Dmel\CG12560 (IP09231p), Drosophila melanogaster

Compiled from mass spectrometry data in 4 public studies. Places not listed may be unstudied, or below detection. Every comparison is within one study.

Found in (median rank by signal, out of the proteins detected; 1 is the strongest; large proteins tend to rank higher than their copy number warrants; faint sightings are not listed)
* prepupa  rank 3100 of 6900 (1 study)
* head  rank 2800 of 4600 (2 studies, 2400 to 3200)
* larva  rank 3000 of 5100 (2 studies, 2600 to 3400)

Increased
* POLγ exonuclease-deficient mtDNA mutator vs tamas wild-type control — fat body of third instar Drosophila melanogaster larvae — 1.5× (n=4)
* heterozygous atg2 mutation vs mtDNA mutator alone — whole third instar Drosophila melanogaster larvae — 1.9× (n=4)

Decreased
* POLγ exonuclease-deficient mtDNA mutator vs tamas wild-type control — whole third instar Drosophila melanogaster larvae — 1.5× (n=4)